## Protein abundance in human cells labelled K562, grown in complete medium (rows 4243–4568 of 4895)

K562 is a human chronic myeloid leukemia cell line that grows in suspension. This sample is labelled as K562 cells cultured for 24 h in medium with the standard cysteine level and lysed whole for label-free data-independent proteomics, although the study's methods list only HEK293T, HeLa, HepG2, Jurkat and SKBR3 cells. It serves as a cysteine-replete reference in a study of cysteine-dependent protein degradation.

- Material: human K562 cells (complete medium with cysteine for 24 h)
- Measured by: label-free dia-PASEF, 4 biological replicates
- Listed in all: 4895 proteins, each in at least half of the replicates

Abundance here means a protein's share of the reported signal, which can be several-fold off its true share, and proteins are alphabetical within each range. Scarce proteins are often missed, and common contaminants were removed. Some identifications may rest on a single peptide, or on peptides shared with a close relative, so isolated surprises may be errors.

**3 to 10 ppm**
ATP-binding cassette sub-family C member 4 (ABCC4) [O15439]; Palmitoyl-protein thioesterase ABHD10, mitochondrial (ABHD10) [Q9NUJ1]; sn-1-specific diacylglycerol lipase ABHD11 (ABHD11) [Q8NFV4]; Costars family protein ABRACL (ABRACL) [Q9P1F3]; 3-ketoacyl-CoA thiolase, peroxisomal (ACAA1) [P09110]; Actin maturation protease (ACTMAP) [Q5BKX5]; Protein argonaute-2 (AGO2) [Q9UKV8]; Axin interactor, dorsalization-associated protein (AIDA) [Q96BJ3]; Allograft inflammatory factor 1-like (AIF1L) [Q9BQI0].
RAC-alpha serine/threonine-protein kinase (AKT1) [P31749]; Anaphase-promoting complex subunit 2 (ANAPC2) [Q9UJX6]; Anaphase-promoting complex subunit 5 (ANAPC5) [Q9UJX4]; Ankyrin repeat and LEM domain-containing protein 2 (ANKLE2) [Q86XL3]; AP-1 complex-associated regulatory protein (AP1AR) [Q63HQ0]; Aprataxin and PNK-like factor (APLF) [Q8IW19]; DNA dC->dU-editing enzyme APOBEC-3B (APOBEC3B) [Q9UH17]; Rho GTPase-activating protein 17 (ARHGAP17) [Q68EM7]; Rho GTPase-activating protein 4 (ARHGAP4) [P98171].
Rho guanine nucleotide exchange factor 12 (ARHGEF12) [Q9NZN5]; PRA1 family protein 3 (ARL6IP5) [O75915]; Armadillo repeat-containing protein 8 (ARMC8) [Q8IUR7]; Splicing regulator ARVCF (ARVCF) [O00192]; Arf-GAP with SH3 domain, ANK repeat and PH domain-containing protein 1 (ASAP1) [Q9ULH1]; Putative Polycomb group protein ASXL2 (ASXL2) [Q76L83]; ATPase family AAA domain-containing protein 2B (ATAD2B) [Q9ULI0]; Autophagy protein 5 (ATG5) [Q9H1Y0]; Phospholipid-transporting ATPase IF (ATP11B) [Q9Y2G3].
ATP synthase peripheral stalk subunit b, mitochondrial (ATP5PB) [P24539]; Renin receptor (ATP6AP2) [O75787]; 5-azacytidine-induced protein 2 (AZI2) [Q9H6S1]; BAG family molecular chaperone regulator 5 (BAG5) [Q9UL15]; Protein BANP (BANP) [Q8N9N5]; BCL-6 corepressor-like protein 1 (BCORL1) [Q5H9F3]; Transcription factor TFIIIB component B'' homolog (BDP1) [A6H8Y1]; Beclin-1 (BECN1) [Q14457]; Bridge-like lipid transfer protein family member 3A (BLTP3A) [Q6BDS2].
BCL2/adenovirus E1B 19 kDa protein-interacting protein 2 (BNIP2) [Q12982]; BCL2/adenovirus E1B 19 kDa protein-interacting protein 3-like (BNIP3L) [O60238]; Nucleosome-remodeling factor subunit BPTF (BPTF) [Q12830]; Bromodomain-containing protein 2 (BRD2) [P25440]; TATA-binding protein-associated factor 172 (BTAF1) [O14981]; Uncharacterized protein C6orf47 (C6orf47) [O95873]; Splicing factor Cactin (CACTIN) [Q8WUQ7]; Cullin-associated NEDD8-dissociated protein 2 (CAND2) [O75155]; Calpain-7 (CAPN7) [Q9Y6W3].
Caspase-9 (CASP9) [P55211]; Coiled-coil domain-containing protein 134 (CCDC134) [Q9H6E4]; Cyclin-D1-binding protein 1 (CCNDBP1) [O95273]; SLAM family member 5 (CD84) [Q9UIB8]; Cyclin-dependent kinase 4 (CDK4) [P11802]; Cyclin-dependent kinase 7 (CDK7) [P50613]; Centromere protein U (CENPU) [Q71F23]; Centromere protein V (CENPV) [Q7Z7K6]; Centrosome-associated protein CEP250 (CEP250) [Q9BV73].
Choline/ethanolaminephosphotransferase 1 (CEPT1) [Q9Y6K0]; Chromatin assembly factor 1 subunit B (CHAF1B) [Q13112]; Chromodomain-helicase-DNA-binding protein 1-like (CHD1L) [Q86WJ1]; Chromodomain-helicase-DNA-binding protein 2 (CHD2) [O14647]; Charged multivesicular body protein 3 (CHMP3) [Q9Y3E7]; Cytochrome c oxidase assembly factor 3 homolog, mitochondrial (COA3) [Q9Y2R0]; COMM domain-containing protein 2 (COMMD2) [Q86X83]; Cytochrome c oxidase assembly protein COX16 homolog, mitochondrial (COX16) [Q9P0S2]; D-ribitol-5-phosphate cytidylyltransferase (CRPPA) [A4D126].
CTTNBP2 N-terminal-like protein (CTTNBP2NL) [Q9P2B4]; Cullin-4A (CUL4A) [Q13619]; DAZ-associated protein 2 (DAZAP2) [Q15038]; Probable ATP-dependent RNA helicase DDX20 (DDX20) [Q9UHI6]; Probable ATP-dependent RNA helicase DDX56 (DDX56) [Q9NY93]; C-myc promoter-binding protein (DENND4A) [Q7Z401]; DENN domain-containing protein 4C (DENND4C) [Q5VZ89]; ATP-dependent RNA helicase DHX30 (DHX30) [Q7L2E3]; ATP-dependent RNA helicase DHX8 (DHX8) [Q14562].
Disco-interacting protein 2 homolog A (DIP2A) [Q14689]; DIS3-like exonuclease 1 (DIS3L) [Q8TF46]; D-aminoacyl-tRNA deacylase 1 (DTD1) [Q8TEA8]; Dual specificity protein phosphatase 23 (DUSP23) [Q9BVJ7]; Dual specificity tyrosine-phosphorylation-regulated kinase 1A (DYRK1A) [Q13627]; ELL-associated factor 2 (EAF2) [Q96CJ1]; Protein ecdysoneless homolog (ECD) [O95905]; ER degradation-enhancing alpha-mannosidase-like protein 3 (EDEM3) [Q9BZQ6]; Dynein regulatory complex protein 8 (EFCAB2) [Q5VUJ9].
Eukaryotic translation initiation factor 4E type 2 (EIF4E2) [O60573]; ER membrane protein complex subunit 4 (EMC4) [Q5J8M3]; Epithelial membrane protein 3 (EMP3) [P54852]; Ectonucleotide pyrophosphatase/phosphodiesterase family member 3 (ENPP3) [O14638]; Ephrin type-A receptor 8 (EPHA8) [P29322]; Epoxide hydrolase 1 (EPHX1) [P07099]; General transcription and DNA repair factor IIH helicase subunit XPD (ERCC2) [P18074]; Glutamate-rich protein 1 (ERICH1) [Q86X53]; Endoplasmic reticulum metallopeptidase 1 (ERMP1) [Q7Z2K6].
N-acetyltransferase ESCO1 (ESCO1) [Q5FWF5]; Exocyst complex component 1 (EXOC1) [Q9NV70]; Oxaloacetate tautomerase FAHD1, mitochondrial (FAHD1) [Q6P587]; Protein FAM117B (FAM117B) [Q6P1L5]; Protein FAM118A (FAM118A) [Q9NWS6]; Protein FAM118B (FAM118B) [Q9BPY3]; Protein FAM193A (FAM193A) [P78312]; Protein FAM83A (FAM83A) [Q86UY5]; Ketosamine-3-kinase (FN3KRP) [Q9HA64].
Ferritin light chain (FTL) [P02792]; Plasma alpha-L-fucosidase (FUCA2) [Q9BTY2]; FYVE and coiled-coil domain-containing protein 1 (FYCO1) [Q9BQS8]; N-acetylgalactosamine-6-sulfatase (GALNS) [P34059]; Putative glutathione hydrolase 3 proenzyme (GGT3P/GGT2P) [A6NGU5]; GMP reductase 2 (GMPR2) [Q9P2T1]; Guanine nucleotide-binding protein subunit beta-4 (GNB4) [Q9HAV0]; Guanine nucleotide-binding protein G(I)/G(S)/G(O) subunit gamma-10 (GNG10) [P50151]; Nucleolar GTP-binding protein 2 (GNL2) [Q13823].
Golgin subfamily A member 7 (GOLGA7) [Q7Z5G4]; GON-4-like protein (GON4L) [Q3T8J9]; RAB6-interacting golgin (GORAB) [Q5T7V8]; Phospholipid hydroperoxide glutathione peroxidase GPX4 (GPX4) [P36969]; Beta-adrenergic receptor kinase 1 (GRK2) [P25098]; Transcription initiation factor IIA subunit 2 (GTF2A2) [P52657]; HAUS augmin-like complex subunit 5 (HAUS5) [O94927]; HEAT repeat-containing protein 3 (HEATR3) [Q7Z4Q2]; Probable E3 ubiquitin-protein ligase HERC4 (HERC4) [Q5GLZ8].
HIG1 domain family member 2A, mitochondrial (HIGD2A) [Q9BW72]; SWI/SNF-related matrix-associated actin-dependent regulator of chromatin subfamily E member 1-related (HMG20B) [Q9P0W2]; High mobility group nucleosome-binding domain-containing protein 4 (HMGN4) [O00479]; Very-long-chain 3-oxoacyl-CoA reductase (HSD17B12) [Q53GQ0]; Hyccin 2 (HYCC2) [Q8IXS8]; Isocitrate dehydrogenase [NAD] subunit gamma, mitochondrial (IDH3G) [P51553]; Intraflagellar transport protein 22 homolog (IFT22) [Q9H7X7]; Zinc finger protein Eos (IKZF4) [Q9H2S9]; U3 small nucleolar ribonucleoprotein protein IMP3 (IMP3) [Q9NV31].
Inositol polyphosphate 1-phosphatase (INPP1) [P49441]; Integrator complex subunit 3 (INTS3) [Q68E01]; Ras GTPase-activating-like protein IQGAP2 (IQGAP2) [Q13576]; Iron-responsive element-binding protein 2 (IREB2) [P48200]; Katanin p60 ATPase-containing subunit A-like 2 (KATNAL2) [Q8IYT4]; BTB/POZ domain-containing protein KCTD20 (KCTD20) [Q7Z5Y7]; BTB/POZ domain-containing protein KCTD5 (KCTD5) [Q9NXV2]; Kinesin-like protein KIF13A (KIF13A) [Q9H1H9]; Histone-lysine N-methyltransferase 2C (KMT2C) [Q8NEZ4].
Dolichyl-diphosphooligosaccharide--protein glycosyltransferase subunit KCP2 (KRTCAP2) [Q8N6L1]; KxDL motif-containing protein 1 (KXD1) [Q9BQD3]; Laminin subunit beta-1 (LAMB1) [P07942]; Lysocardiolipin acyltransferase 1 (LCLAT1) [Q6UWP7]; Protein lin-37 homolog (LIN37) [Q96GY3]; Protein lin-54 homolog (LIN54) [Q6MZP7]; Leucine-rich repeat and calponin homology domain-containing protein 4 (LRCH4) [O75427]; Lanosterol synthase (LSS) [P48449]; Protein LTO1 homolog (LTO1) [Q8WV07].
MAD2L1-binding protein (MAD2L1BP) [Q15013]; MAP kinase-activating death domain protein (MADD) [Q8WXG6]; Transcription factor MafF (MAFF) [Q9ULX9]; Mitogen-activated protein kinase kinase kinase 20 (MAP3K20) [Q9NYL2]; Mitogen-activated protein kinase 4 (MAPK4) [P31152]; Induced myeloid leukemia cell differentiation protein Mcl-1 (MCL1) [Q07820]; NAD-dependent malic enzyme, mitochondrial (ME2) [P23368]; Mediator of RNA polymerase II transcription subunit 25 (MED25) [Q71SY5]; Homeobox protein Meis2 (MEIS2) [O14770].
tRNA (guanine-N(7)-)-methyltransferase (METTL1) [Q9UBP6]; Methyltransferase-like 26 (METTL26) [Q96S19]; rRNA N(6)-adenosine-methyltransferase METTL5 (METTL5) [Q9NRN9]; Lysosomal dipeptide transporter MFSD1 (MFSD1) [Q9H3U5]; Microsomal glutathione S-transferase 2 (MGST2) [Q99735]; MICOS complex subunit MIC13 (MICOS13) [Q5XKP0]; GATOR2 complex protein MIOS (MIOS) [Q9NXC5]; MOB kinase activator 2 (MOB2) [Q70IA6]; Molybdopterin synthase catalytic subunit (MOCS2) [O96007].
Protein MON2 homolog (MON2) [Q7Z3U7]; Mannose-P-dolichol utilization defect 1 protein (MPDU1) [O75352]; MRN complex-interacting protein (MRNIP) [Q6NTE8]; Large ribosomal subunit protein bL27m (MRPL27) [Q9P0M9]; Large ribosomal subunit protein uL30m (MRPL30) [Q8TCC3]; Large ribosomal subunit protein bL33m (MRPL33) [O75394]; Small ribosomal subunit protein mS22 (MRPS22) [P82650]; Male-specific lethal 1 homolog (MSL1) [Q68DK7]; Mitochondrial fission regulator 2 (MTFR2) [Q6P444].
Serine/threonine-protein kinase mTOR (MTOR) [P42345]; Myeloid differentiation primary response protein MyD88 (MYD88) [Q99836]; Unconventional myosin-Ic (MYO1C) [O00159]; Unconventional myosin-VI (MYO6) [Q9UM54]; Glutamine-dependent NAD(+) synthetase (NADSYN1) [Q6IA69]; NBPF family member NBPF8 (NBPF8) [Q3BBV2]; NCK-interacting protein with SH3 domain (NCKIPSD) [Q9NZQ3]; NADH dehydrogenase [ubiquinone] 1 alpha subcomplex subunit 10, mitochondrial (NDUFA10) [O95299]; NADH dehydrogenase [ubiquinone] 1 beta subcomplex subunit 7 (NDUFB7) [P17568].
Serine/threonine-protein kinase Nek7 (NEK7) [Q8TDX7]; Neurogenic differentiation factor 6 (NEUROD6) [Q96NK8]; Nuclear factor of activated T-cells, cytoplasmic 1 (NFATC1) [O95644]; Nischarin (NISCH) [Q9Y2I1]; NAD(P) transhydrogenase, mitochondrial (NNT) [Q13423]; Nucleolar protein 10 (NOL10) [Q9BSC4]; Polynucleotide 5'-hydroxyl-kinase NOL9 (NOL9) [Q5SY16]; Nostrin (NOSTRIN) [Q8IVI9]; Neurogranin (NRGN) [Q92686].
NEDD8 ultimate buster 1 (NUB1) [Q9Y5A7]; Nuclear valosin-containing protein-like (NVL) [O15381]; Nuclear RNA export factor 1 (NXF1) [Q9UBU9]; Outer dense fiber protein 2 (ODF2) [Q5BJF6]; Centriole and centriolar satellite protein OFD1 (OFD1) [O75665]; Oxysterol-binding protein-related protein 6 (OSBPL6) [Q9BZF3]; p21-activated protein kinase-interacting protein 1 (PAK1IP1) [Q9NWT1]; Serine/threonine-protein kinase PAK 4 (PAK4) [O96013]; PAX-interacting protein 1 (PAXIP1) [Q6ZW49].
mRNA (2'-O-methyladenosine-N(6)-)-methyltransferase (PCIF1) [Q9H4Z3]; Proprotein convertase subtilisin/kexin type 9 (PCSK9) [Q8NBP7]; Prenylcysteine oxidase 1-like (PCYOX1L) [Q8NBM8]; Protein RRP5 homolog (PDCD11) [Q14690]; PDZ and LIM domain protein 2 (PDLIM2) [Q96JY6]; Sister chromatid cohesion protein PDS5 homolog B (PDS5B) [Q9NTI5]; PDZ domain-containing protein 8 (PDZD8) [Q8NEN9]; Pyroglutamyl-peptidase 1 (PGPEP1) [Q9NXJ5]; Phosphatase and actin regulator 2 (PHACTR2) [O75167].
Polyhomeotic-like protein 3 (PHC3) [Q8NDX5]; Phosphorylase b kinase gamma catalytic chain, liver/testis isoform (PHKG2) [P15735]; Polyisoprenoid diphosphate/phosphate phosphohydrolase PLPP6 (PLPP6) [Q8IY26]; Plexin-A1 (PLXNA1) [Q9UIW2]; Protein PMS2CL (PMS2CL) [Q68D20]; Phosphomevalonate kinase (PMVK) [Q15126]; RNA-binding protein PNO1 (PNO1) [Q9NRX1]; DNA polymerase alpha catalytic subunit (POLA1) [P09884]; DNA polymerase beta (POLB) [P06746].
Protein phosphatase 1H (PPM1H) [Q9ULR3]; Serine/threonine-protein phosphatase 2A 56 kDa regulatory subunit alpha isoform (PPP2R5A) [Q15172]; Serine/threonine-protein phosphatase 2A 56 kDa regulatory subunit gamma isoform (PPP2R5C) [Q13362]; Protein phosphatase 3 catalytic subunit alpha (PPP3CA) [Q08209]; Serine/threonine-protein phosphatase 2B catalytic subunit gamma isoform (PPP3CC) [P48454]; Guanine nucleotide-exchange factor SEC12 (PREB) [Q9HCU5]; DNA primase small subunit (PRIM1) [P49642]; DNA primase large subunit (PRIM2) [P49643]; Protein arginine N-methyltransferase 7 (PRMT7) [Q9NVM4].
Presenilin-1 (PSEN1/PSEN2) [P49768]; Proteasome activator complex subunit 4 (PSME4) [Q14997]; Small ribosomal subunit protein mS39 (PTCD3) [Q96EY7]; Glycogen phosphorylase, liver form (PYGL) [P06737]; Rab GTPase-activating protein 1-like (RABGAP1L) [Q5R372]; RalA-binding protein 1 (RALBP1) [Q15311]; Ras association domain-containing protein 5 (RASSF5) [Q8WWW0]; Retinol dehydrogenase 11 (RDH11) [Q8TC12]; RE1-silencing transcription factor (REST) [Q13127].
Regulator of cell cycle RGCC (RGCC) [Q9H4X1]; Regulator of MON1-CCZ1 complex (RMC1) [Q96DM3]; E3 ubiquitin-protein ligase RNF123 (RNF123) [Q5XPI4]; E3 ubiquitin-protein ligase RNF4 (RNF4) [P78317]; E3 ubiquitin-protein ligase RNF5 (RNF5) [Q99942]; Putative RNA polymerase II subunit B1 CTD phosphatase RPAP2 (RPAP2) [Q8IXW5]; Ribonuclease P protein subunit p25 (RPP25) [Q9BUL9]; Ras-related GTP-binding protein B (RRAGB/RRAGA) [Q5VZM2]; Sal-like protein 2 (SALL2) [Q9Y467].
Stearoyl-CoA desaturase (SCD) [O00767]; Sec1 family domain-containing protein 2 (SCFD2) [Q8WU76]; Serine dehydratase-like (SDSL) [Q96GA7]; Protein sel-1 homolog 1 (SEL1L) [Q9UBV2]; Sentrin-specific protease 6 (SENP6) [Q9GZR1]; Vesicle transport protein SFT2B (SFT2D2) [O95562]; Vesicle transport protein SFT2C (SFT2D3) [Q587I9]; Shugoshin 1 (SGO1) [Q5FBB7]; Nucleotide exchange factor SIL1 (SIL1) [Q9H173].
NAD-dependent protein deacetylase sirtuin-2 (SIRT2) [Q8IXJ6]; Src kinase-associated phosphoprotein 2 (SKAP2) [O75563]; Long-chain fatty acid transport protein 2 (SLC27A2) [O14975]; Sodium-dependent multivitamin transporter (SLC5A6) [Q9Y289]; Stromal membrane-associated protein 1 (SMAP1) [Q8IYB5]; Smad nuclear-interacting protein 1 (SNIP1) [Q8TAD8]; Sorting nexin-18 (SNX18) [Q96RF0]; Sterol O-acyltransferase 1 (SOAT1) [P35610]; Spermatogenesis-associated protein 33 (SPATA33) [Q96N06].
Sepiapterin reductase (SPR) [P35270]; Sprouty-related, EVH1 domain-containing protein 1 (SPRED1) [Q7Z699]; SPRY domain-containing protein 7 (SPRYD7) [Q5W111]; Spectrin beta chain, non-erythrocytic 2 (SPTBN2) [O15020]; Serine palmitoyltransferase 1 (SPTLC1) [O15269]; S1 RNA-binding domain-containing protein 1 (SRBD1) [Q8N5C6]; Helicase SRCAP (SRCAP) [Q6ZRS2]; SLIT-ROBO Rho GTPase-activating protein 2 (SRGAP2) [O75044]; Afadin- and alpha-actinin-binding protein (SSX2IP) [Q9Y2D8].
Double-stranded RNA-binding protein Staufen homolog 2 (STAU2) [Q9NUL3]; Syntaxin-16 (STX16) [O14662]; Syntaxin-17 (STX17) [P56962]; Synaptojanin-2 (SYNJ2) [O15056]; Protein TASOR 2 (TASOR2) [Q5VWN6]; TANK-binding kinase 1-binding protein 1 (TBKBP1) [A7MCY6]; TATA box-binding protein-like 1 (TBPL1) [P62380]; TRPM8 channel-associated factor 1 (TCAF1) [Q9Y4C2]; Testis-expressed protein 10 (TEX10) [Q9NXF1].
Transcription factor EB (TFEB) [P19484]; Trans-Golgi network integral membrane protein 2 (TGOLN2) [O43493]; Trimethylguanosine synthase (TGS1) [Q96RS0]; Transmembrane 9 superfamily member 4 (TM9SF4) [Q92544]; Putative divalent cation/proton antiporter TMEM165 (TMEM165) [Q9HC07]; Transmembrane protein 192 (TMEM192) [Q8IY95]; Transmembrane protein 87A (TMEM87A) [Q8NBN3]; Tumor necrosis factor alpha-induced protein 8 (TNFAIP8) [O95379]; Tumor necrosis factor receptor superfamily member 1B (TNFRSF1B) [P20333].
Activated CDC42 kinase 1 (TNK2) [Q07912]; Torsin-2A (TOR2A) [Q5JU69]; Torsin-4A (TOR4A) [Q9NXH8]; EKC/KEOPS complex subunit TP53RK (TP53RK) [Q96S44]; Tumor necrosis factor receptor type 1-associated DEATH domain protein (TRADD) [Q15628]; E3 ubiquitin-protein ligase TRIM21 (TRIM21) [P19474]; tRNA (adenine(58)-N(1))-methyltransferase catalytic subunit TRMT61A (TRMT61A) [Q96FX7]; Elongation factor Ts, mitochondrial (TSFM) [P43897]; Gamma-tubulin complex component 2 (TUBGCP2) [Q9BSJ2].
Ubiquitin-conjugating enzyme E2 Q1 (UBE2Q1) [Q7Z7E8]; UbiA prenyltransferase domain-containing protein 1 (UBIAD1) [Q9Y5Z9]; Ubinuclein-1 (UBN1) [Q9NPG3]; E3 ubiquitin-protein ligase UBR1 (UBR1) [Q8IWV7]; E3 ubiquitin-protein ligase UBR3 (UBR3) [Q6ZT12]; Protein unc-119 homolog B (UNC119B) [A6NIH7]; Ubiquitin carboxyl-terminal hydrolase 1 (USP1) [O94782]; Ubiquitin carboxyl-terminal hydrolase 19 (USP19) [O94966]; Ubiquitin carboxyl-terminal hydrolase 28 (USP28) [Q96RU2].
U3 small nucleolar RNA-associated protein 15 homolog (UTP15) [Q8TED0]; U3 small nucleolar RNA-associated protein 4 homolog (UTP4) [Q969X6]; Vitamin K epoxide reductase complex subunit 1-like protein 1 (VKORC1L1) [Q8N0U8]; Vacuolar protein sorting-associated protein 16 homolog (VPS16) [Q9H269]; Vacuolar protein sorting-associated protein 4B (VPS4B) [O75351]; WD repeat and FYVE domain-containing protein 1 (WDFY1) [Q8IWB7]; WD repeat-containing protein 3 (WDR3) [Q9UNX4]; WD repeat-containing protein 48 (WDR48) [Q8TAF3]; YEATS domain-containing protein 4 (YEATS4) [O95619].
Protein YIPF6 (YIPF6) [Q96EC8]; Zinc finger CCCH domain-containing protein 10 (ZC3H10) [Q96K80]; Palmitoyltransferase ZDHHC14 (ZDHHC14) [Q8IZN3]; Zinc finger protein ZFPM1 (ZFPM1) [Q8IX07]; Zinc finger protein 106 (ZNF106) [Q9H2Y7]; Zinc finger protein 239 (ZNF239) [Q16600]; Zinc finger protein 28 (ZNF28) [P17035]; Zinc finger protein 408 (ZNF408) [Q9H9D4]; Zinc finger protein 467 (ZNF467) [Q7Z7K2].
Zinc finger protein 511 (ZNF511) [Q8NB15]; Zinc finger protein 592 (ZNF592) [Q92610].